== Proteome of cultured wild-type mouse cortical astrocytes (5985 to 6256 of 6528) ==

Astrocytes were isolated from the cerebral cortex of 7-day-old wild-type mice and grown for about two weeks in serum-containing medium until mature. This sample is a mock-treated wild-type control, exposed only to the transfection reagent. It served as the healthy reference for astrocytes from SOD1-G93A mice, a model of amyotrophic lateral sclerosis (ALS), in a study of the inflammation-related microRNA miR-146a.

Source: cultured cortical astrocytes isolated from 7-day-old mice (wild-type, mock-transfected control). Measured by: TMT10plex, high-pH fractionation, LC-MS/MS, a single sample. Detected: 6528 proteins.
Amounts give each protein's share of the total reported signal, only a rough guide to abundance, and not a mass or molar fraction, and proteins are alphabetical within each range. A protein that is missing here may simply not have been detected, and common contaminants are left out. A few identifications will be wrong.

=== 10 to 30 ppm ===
gene name	accession	name
Actbl2	Q8BFZ3	Beta-actin-like protein 2
ADAMTS1	E9PY08	A disintegrin and metalloproteinase with thrombospondin motifs 1
Adat1	Q9JHI2	tRNA-specific adenosine deaminase 1
Adat2	Q6P6J0	tRNA-specific adenosine deaminase 2
Adnp2	Q8CHC8	Activity-dependent neuroprotector homeobox protein 2
Aff4	Q9ESC8	AF4/FMR2 family member 4
Alkbh8	Q80Y20	tRNA (carboxymethyluridine(34)-5-O)-methyltransferase ALKBH8
Amot	Q8VHG2	Angiomotin
AMOTL2	B8JK87	Angiomotin-like protein 2
Anapc10	Q8K2H6	Anaphase-promoting complex subunit 10
ANKZF1	J3QM81	Ankyrin repeat and zinc finger domain-containing protein 1
Ap4e1	Q80V94	AP-4 complex subunit epsilon-1
APLP2	Q60709	Amyloid-like protein 2
ARHGAP30	E9QMX7	Rho GTPase-activating protein 30
ATRAID	F6RYG0	All-trans retinoic acid-induced differentiation factor
Aurka	P97477	Aurora kinase A
Aurkb	O70126	Aurora kinase B
Bap1	Q99PU7	Ubiquitin carboxyl-terminal hydrolase BAP1
Bid	P70444	BH3-interacting domain death agonist
Bmpr1a	P36895	Bone morphogenetic protein receptor type-1A
Borcs5	E9Q2W8	Protein Borcs5
Brd3	Q8K2F0	Bromodomain-containing protein 3
Ccdc186	Q8C9S4	Coiled-coil domain-containing protein 186
Ccdc86	Q9JJ89	Coiled-coil domain-containing protein 86
CCDC97	A0A0U1RP69	Coiled-coil domain-containing protein 97
Ccny	Q8BGU5	Cyclin-Y
Cdk7	Q03147	Cyclin-dependent kinase 7
Cgnl1	Q6AW69	Cingulin-like protein 1
Chn1	Q91V57	N-chimaerin
Cirbp	P60824	Cold-inducible RNA-binding protein
Clcn5	Q9WVD4	H(+)/Cl(-) exchange transporter 5
Cnot6l	Q8VEG6	CCR4-NOT transcription complex subunit 6-like
Coa6	Q8BGD8	Cytochrome c oxidase assembly factor 6 homolog
COMMD8	Q4QQP1	COMM domain containing 8
COQ4	B9EID1	Ubiquinone biosynthesis protein COQ4 homolog, mitochondrial
Cptp	Q8BS40	Ceramide-1-phosphate transfer protein
CUTA	D5MCW4	Protein CutA
Cybrd1	Q925G2	Plasma membrane ascorbate-dependent reductase CYBRD1
DAB2IP	A2AUX3	Disabled homolog 2-interacting protein
Dcaf1	Q80TR8	DDB1- and CUL4-associated factor 1
Dcaf10	A2AKB9	DDB1- and CUL4-associated factor 10
DCAF4	Q99LF7	Protein Dcaf4
Dda1	Q9D9Z5	DET1- and DDB1-associated protein 1
DDX55	E9Q9T6	ATP-dependent RNA helicase DDX55
Dennd1a	Q8K382	DENN domain-containing protein 1A
Dgkh	D3YXJ0	Diacylglycerol kinase eta
Dmap1	Q9JI44	DNA methyltransferase 1-associated protein 1
Dnajb9	Q9QYI6	DnaJ homolog subfamily B member 9
Dnajc14	Q921R4	DnaJ homolog subfamily C member 14
DNAJC19	D3Z5K6	Mitochondrial import inner membrane translocase subunit TIM14
Dnajc6	Q80TZ3	Auxilin
DPF2	D3Z5N6	Zinc finger protein ubi-d4
Dph6	Q9CQ28	Diphthine--ammonia ligase
Dpyd	Q8CHR6	Dihydropyrimidine dehydrogenase [NADP(+)]
Dr1	Q91WV0	Protein Dr1
DSCC1	D3YVY9	Protein Dscc1
Dtl	Q3TLR7	Denticleless protein homolog
DUS1L	B1ATU5	tRNA-dihydrouridine(16/17) synthase
DVL3	E9Q150	Segment polarity protein dishevelled homolog DVL-3
Efr3a	Q8BG67	Protein EFR3 homolog A
Eif1ad	Q3THJ3	Probable RNA-binding protein EIF1AD
ELMSAN1	E9Q2I4	Protein Elmsan1
EMSY	A0A0U1RPK1	BRCA2-interacting transcriptional repressor EMSY
Entpd2	O55026	Ectonucleoside triphosphate diphosphohydrolase 2
Ercc6	F8VPZ5	DNA excision repair protein ERCC-6
ETNK1	A0A0N4SV10	Ethanolamine kinase 1
EZH1	A0A0R4J1C0	Histone-lysine N-methyltransferase EZH1
FAM111A	D3YYD2	Protein FAM111A
Fam234b	Q8BYI8	Protein FAM234B
FAM60A	A0A0N4SW48	Protein FAM60A
Fat4	Q2PZL6	Protocadherin Fat 4
Fbll1	Q80WS3	RNA 2'-O-methyltransferase FBLL1
Fbxl17	Q9QZN1	F-box/LRR-repeat protein 17
FBXL19	A0A087WQ84	F-box/LRR-repeat protein 19
FBXL2	Q4VA21	F-box and leucine-rich repeat protein 2
FBXL8	Q3TD55	F-box and leucine-rich repeat protein 8, isoform CRA_b
Fdx2	Q9CPW2	Ferredoxin-2, mitochondrial
FHIT	E9PVU9	Bis(5'-adenosyl)-triphosphatase
Flywch1	Q8CI03	FLYWCH-type zinc finger-containing protein 1
FNIP2	D3YUC5	Folliculin-interacting protein 2
FOLR1	E9PXL5	Folate receptor alpha
Ftsj1	Q8CBC7	tRNA (cytidine(32)/guanosine(34)-2'-O)-methyltransferase
FUT11	B2RRR9	Alpha-(1,3)-fucosyltransferase 11
Fv4	P11370	Retrovirus-related Env polyprotein from Fv-4 locus
GDAP1L1	Q3USC7	Ganglioside-induced differentiation-associated protein 1-like 1
Gdpd5	Q640M6	Glycerophosphodiester phosphodiesterase domain-containing protein 5
Gdpgp1	Q3TLS3	GDP-D-glucose phosphorylase 1
Gemin6	Q9CX53	Gem-associated protein 6
Gle1	Q8R322	mRNA export factor GLE1
GM20441	G3UYJ7	Protein Gm20441
Grpel2	O88396	GrpE protein homolog 2, mitochondrial
GSG2	A0A0R4J0P2	Germ cell-specific gene 2
Gspt2	Q149F3	Eukaryotic peptide chain release factor GTP-binding subunit ERF3B
Gstcd	Q5RL51	Glutathione S-transferase C-terminal domain-containing protein
GTF2H3	Q3UZB8	General transcription factor IIH subunit 3
GTPBP8	F6SMJ7	GTP-binding protein 8
H1-3	P43277	Histone H1.3
Hap1	O35668	Huntingtin-associated protein 1
Hddc2	Q3SXD3	5'-deoxynucleotidase HDDC2
HOMER1	D3Z6A8	Homer protein homolog 1
Ift25	Q9D6H2	Intraflagellar transport protein 25 homolog
Insr	P15208	Insulin receptor
Ints12	Q9D168	Integrator complex subunit 12
Ints8	Q80V86	Integrator complex subunit 8
IRAK3	D3Z007	Interleukin-1 receptor-associated kinase 3
IRF5	F6Z6C6	Interferon regulatory factor 5
Irf8	P23611	Interferon regulatory factor 8
Kansl3	A2RSY1	KAT8 regulatory NSL complex subunit 3
Kcnj2	P35561	Inward rectifier potassium channel 2
Kif22	Q3V300	Kinesin-like protein KIF22
Kifc1	Q9QWT9	Kinesin-like protein KIFC1
Klhdc7a	A2APT9	Kelch domain-containing protein 7A
Klhl9	Q6ZPT1	Kelch-like protein 9
Lcmt2	Q8BYR1	tRNA wybutosine-synthesizing protein 4
LLPH	D3YXW1	Protein LLP homolog
Lmtk2	Q3TYD6	Serine/threonine-protein kinase LMTK2
Lox	P28301	Protein-lysine 6-oxidase
Lrp12	Q8BUJ9	Low-density lipoprotein receptor-related protein 12
LSM14B	Q8BM41	Protein LSM14 homolog B
LSP1	A2A6J4	Lymphocyte-specific protein 1
Manea	Q6NXH2	Glycoprotein endo-alpha-1,2-mannosidase
MAPKBP1	A0A0A0MQA2	Mitogen-activated protein kinase-binding protein 1
Marcksl1	P28667	MARCKS-related protein
Mark1	Q8VHJ5	Serine/threonine-protein kinase MARK1
MAST3	E9Q8S5	Microtubule-associated serine/threonine-protein kinase 3
Mbtps1	Q9WTZ2	Membrane-bound transcription factor site-1 protease
MCOLN1	A0A140LI94	Mucolipin-1
Med6	Q921D4	Mediator of RNA polymerase II transcription subunit 6
Melk	Q61846	Maternal embryonic leucine zipper kinase
Mindy2	Q6PDI6	Ubiquitin carboxyl-terminal hydrolase MINDY-2
MLLT1	Q9ERL0	Btk-PH-domain binding protein
Mogat2	Q80W94	2-acylglycerol O-acyltransferase 2
Mon1b	Q8BMQ8	Vacuolar fusion protein MON1 homolog B
Mrm1	Q99J25	rRNA methyltransferase 1, mitochondrial
MRPL10	A2A715	39S ribosomal protein L10, mitochondrial
Mrpl23	O35972	Large ribosomal subunit protein uL23m
Mrpl24	Q9CQ06	Large ribosomal subunit protein uL24m
Mrps17	Q9CQE3	Small ribosomal subunit protein uS17m
Mrps28	Q9CY16	Small ribosomal subunit protein bS1m
MRVI1	G5E8V5	MRV integration site 1, isoform CRA_b
MSH3	A0A087WQ16	DNA mismatch repair protein Msh3
Mterf4	Q8BVN4	Transcription termination factor 4, mitochondrial
MTFR1L	D3YW54	Mitochondrial fission regulator 1-like
Mul1	Q8VCM5	Mitochondrial ubiquitin ligase activator of NFKB 1
N4bp2l2	Q8JZS6	NEDD4-binding protein 2-like 2
Naa38	Q9D2U5	N-alpha-acetyltransferase 38, NatC auxiliary subunit
Natd1	Q9DBW3	Protein NATD1
Ndufa11	G5E814	NADH dehydrogenase [ubiquinone] 1 alpha subcomplex subunit 11
Nelfa	Q8BG30	Negative elongation factor A
Nepro	Q8R2U2	Nucleolus and neural progenitor protein
NFATC2	A2AQC8	Nuclear factor of activated T-cells c2 isoform IA-IIL-VIIa
NFIB	A2BG75	Nuclear factor 1
NMNAT3	Q3V3C7	Nicotinamide/nicotinic acid mononucleotide adenylyltransferase 3
Noc4l	Q8BHY2	Nucleolar complex protein 4 homolog
Noct	O35710	Nocturnin
NPHP1	A2APS1	Nephrocystin-1
Nsmce2	Q91VT1	E3 SUMO-protein ligase NSE2
Nxt1	Q9QZV9	NTF2-related export protein 1
Pacc1	Q9D771	Proton-activated chloride channel
Pank2	Q7M753	Pantothenate kinase 2, mitochondrial
Parp10	Q8CIE4	Protein mono-ADP-ribosyltransferase PARP10
Pcgf5	Q3UK78	Polycomb group RING finger protein 5
Pcmtd2	Q8BHD8	Protein-L-isoaspartate O-methyltransferase domain-containing protein 2
Peg3	Q3URU2	Paternally-expressed gene 3 protein
Pex19	Q8VCI5	Peroxisomal biogenesis factor 19
PIK3CA	D3YY41	Phosphatidylinositol 3-kinase, catalytic, alpha polypeptide, isoform CRA_a
Plau	P06869	Urokinase-type plasminogen activator
Plekha8	Q80W71	Pleckstrin homology domain-containing family A member 8
Plekhh3	Q8VCE9	Pleckstrin homology domain-containing family H member 3
Plekhm1	Q7TSI1	Pleckstrin homology domain-containing family M member 1
Plekhm3	Q8BM47	Pleckstrin homology domain-containing family M member 3
PMS1	Q8K119	Postmeiotic segregation increased 1 (S. cerevisiae)
Pole2	O54956	DNA polymerase epsilon subunit 2
Polr2g	P62488	DNA-directed RNA polymerase II subunit RPB7
POLR2J	D3YZ20	DNA-directed RNA polymerase II subunit RPB11
Pomt2	Q8BGQ4	Protein O-mannosyl-transferase 2
Ppp4r3b	Q922R5	Serine/threonine-protein phosphatase 4 regulatory subunit 3B
PRKAB1	Q542K0	5'-AMP-activated protein kinase subunit beta-1
Prmt6	Q6NZB1	Protein arginine N-methyltransferase 6
Psen1	P49769	Presenilin-1
Ptpre	P49446	Receptor-type tyrosine-protein phosphatase epsilon
Pts	Q9R1Z7	6-pyruvoyl tetrahydrobiopterin synthase
Pusl1	A2ADA5	tRNA pseudouridine synthase-like 1
Q8BGC1	Q8BGC1	UPF0489 protein C5orf22 homolog
Q9D9H8	Q9D9H8	Mitochondrial protein C2orf69 homolog
Rab39	Q0PD15	RAB39, member RAS oncogene family
RAD51	D6RCK1	DNA repair protein RAD51 homolog 1
Rb1	P13405	Retinoblastoma-associated protein
Rbl1	Q64701	Retinoblastoma-like protein 1
Rbmx2	Q8R0F5	RNA-binding motif protein, X-linked 2
RCBTB1	A0A0R4J025	RCC1 and BTB domain-containing protein 1
RCOR2	A0A0R4J1I0	REST corepressor 2
Rfx1	P48377	MHC class II regulatory factor RFX1
RGL1	E9Q8M9	Ral guanine nucleotide dissociation stimulator-like 1
Rgs3	Q9DC04	Regulator of G-protein signaling 3
Rin3	P59729	Ras and Rab interactor 3
Riox1	Q9JJF3	Ribosomal oxygenase 1
Rpap2	Q8VC34	Putative RNA polymerase II subunit B1 CTD phosphatase Rpap2
RPP40	G3UYU5	Ribonuclease P protein subunit p40
Rps6ka2	Q9WUT3	Ribosomal protein S6 kinase alpha-2
Rpusd3	Q14AI6	Mitochondrial mRNA pseudouridine synthase Rpusd3
Rwdd4a	H3BJI4	RWD domain containing 4A, isoform CRA_b
Scaf4	Q7TSH6	SR-related and CTD-associated factor 4
Sema4c	Q64151	Semaphorin-4C
Setx	A2AKX3	Probable helicase senataxin
Sf3b5	Q923D4	Splicing factor 3B subunit 5
Sil1	Q9EPK6	Nucleotide exchange factor SIL1
Ska1	Q9CPV1	SKA complex subunit 1
Slc29a3	Q99P65	Equilibrative nucleoside transporter 3
Slc6a15	Q8BG16	Sodium-dependent neutral amino acid transporter B(0)AT2
SLC6A9	E9Q3V0	Transporter
Smg5	Q6ZPY2	Nonsense-mediated mRNA decay factor SMG5
SMIM4	A0A0R3P9C4	Small integral membrane protein 4
Smyd3	Q9CWR2	Histone-lysine N-methyltransferase SMYD3
Snap25	P60879	Synaptosomal-associated protein 25
SNAP91	E9Q9A3	Clathrin coat assembly protein AP180
Spdl1	Q923A2	Protein Spindly
SPHK2	Q58E38	Sphingosine kinase 2
Spin1	Q61142	Spindlin-1
SPNS1	D3YTR6	Protein spinster homolog 1
SPSB2	D3YX10	SPRY domain-containing SOCS box protein 2
SREBF1	A0A0A0MQK3	Sterol regulatory element-binding protein 1
Stat5b	P42232	Signal transducer and activator of transcription 5B
SUDS3	A0A0R4J243	Sin3 histone deacetylase corepressor complex component SDS3
Surf2	P09926	Surfeit locus protein 2
Suv39h1	O54864	Histone-lysine N-methyltransferase SUV39H1
SUV39H2	A0A0R4J074	Histone-lysine N-methyltransferase SUV39H2
Syne3	Q4FZC9	Nesprin-3
TAF4	E9QAP7	Protein Taf4
Taf9	A0A087WNM2	Transcription initiation factor TFIID subunit 9
TBC1D4	E0CX53	TBC1 domain family member 4
Tec	P24604	Tyrosine-protein kinase Tec
Timeless	Q9R1X4	Protein timeless homolog
Timm8a1	Q9WVA2	Mitochondrial import inner membrane translocase subunit Tim8 A
Tmem168	Q91VX9	Transmembrane protein 168
Tmem176b	Q9R1Q6	Transmembrane protein 176B
TMEM199	B2RV69	Expressed sequence AI316787
TNRC6A	A0A0U1RQ65	Trinucleotide repeat-containing gene 6A protein
Tpk1	Q9R0M5	Thiamine pyrophosphokinase 1
Tprg1l	Q9DBS2	Tumor protein p63-regulated gene 1-like protein
Trappc14	A0A0G2JDC3	Protein BC037034
Trir	Q9D735	Telomerase RNA component interacting RNase
Tsr3	Q5HZH2	18S rRNA aminocarboxypropyltransferase
TTC39C	E9PV21	Tetratricopeptide repeat protein 39C
Tti2	Q8BGV4	TELO2-interacting protein 2
Ttl	P38585	Tubulin--tyrosine ligase
Txlng	Q8BHN1	Gamma-taxilin
UNC119	B1AQD9	Protein unc-119 homolog A
Usp11	Q99K46	Ubiquitin carboxyl-terminal hydrolase 11
Usp36	B1AQJ2	Ubiquitin carboxyl-terminal hydrolase 36
VANGL2	D3YY75	Vang-like 2 (Van gogh, Drosophila), isoform CRA_b
Vrk2	Q8BN21	Serine/threonine-protein kinase VRK2
Wdfy2	Q8BUB4	WD repeat and FYVE domain-containing protein 2
Wdtc1	Q80ZK9	WD and tetratricopeptide repeats protein 1
Xylb	Q3TNA1	Xylulose kinase
Ydjc	Q14BV6	Carbohydrate deacetylase
Zbed5	B2RPU8	SCAN domain containing 3
Zbed6	D2EAC2	Zinc finger BED domain-containing protein 6
Zbtb7a	O88939	Zinc finger and BTB domain-containing protein 7A
Zdhhc21	Q9D270	Palmitoyltransferase ZDHHC21
ZFAND2B	A0A087WPF5	AN1-type zinc finger protein 2B
Zfp706	B2RVQ7	Zinc finger protein 706
ZFP869	Q9DC47	Protein Zfp869
Zftraf1	P0DW87	Zinc finger TRAF-type-containing protein 1
ZFYVE27	E9Q4U6	Protrudin
Zmiz1	Q6P1E1	Zinc finger MIZ domain-containing protein 1
Znf451	Q8C0P7	E3 SUMO-protein ligase ZNF451
Znhit2	Q9QY66	Zinc finger HIT domain-containing protein 2

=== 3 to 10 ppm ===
gene	accession	name
Fam185a	Q7TPD2	Protein FAM185A
Gins1	Q9CZ15	DNA replication complex GINS protein PSF1
NCOA3	A2A468	Nuclear receptor coactivator 3
PRDM2	A2A7B5	Protein Prdm2